Title: MSMEG_0550 (sulfonate binding protein), Mycolicibacterium smegmatis

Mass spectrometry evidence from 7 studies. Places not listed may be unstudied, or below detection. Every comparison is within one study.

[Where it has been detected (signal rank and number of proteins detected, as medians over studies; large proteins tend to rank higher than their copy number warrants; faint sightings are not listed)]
cultured cells [rank 240 of 2800 (7 studies, 100 to 580)]

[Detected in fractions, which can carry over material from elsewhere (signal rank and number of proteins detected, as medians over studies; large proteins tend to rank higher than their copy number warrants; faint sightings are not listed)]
cultured cells, ribosomes [rank 140 of 3100 (1 study)]

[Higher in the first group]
riboflavin supplementation vs none, in Mycolicibacterium smegmatis wild-type cells grown to mid-log phase in 7H9 medium: 1.6x (n=3)